fkbp3 (peptidylprolyl isomerase) in Danio rerio

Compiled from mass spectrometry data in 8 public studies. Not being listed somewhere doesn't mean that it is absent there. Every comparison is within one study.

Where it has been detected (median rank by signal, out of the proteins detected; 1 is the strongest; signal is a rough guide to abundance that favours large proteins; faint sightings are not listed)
- liver	rank 660 of 5200 (1 study)
- PAC2 cells	rank 870 of 6400 (1 study)
- sperm	rank 930 of 4700 (1 study)
- larval trunk	rank 1300 of 5700 (1 study)
- eye	rank 1000 of 2700 (1 study)
- atrium	rank 1500 of 5300 (1 study)
- ventricle	rank 1500 of 5000 (1 study)
- testis	rank 720 of 1100 (1 study)
- larva	rank 2700 of 6000 (1 study)